## SM with a 21:1 acyl chain

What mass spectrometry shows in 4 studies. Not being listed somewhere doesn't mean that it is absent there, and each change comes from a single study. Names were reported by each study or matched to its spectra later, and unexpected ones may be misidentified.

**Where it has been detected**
- blood plasma (Homo sapiens) — 1 study
- sciatic nerve (Mus musculus) — 1 study
- blood plasma (Mus musculus) — 1 study
- epididymal adipose tissue (Mus musculus) — 1 study
- liver (Mus musculus) — 1 study
- skeletal muscle (Mus musculus) — 1 study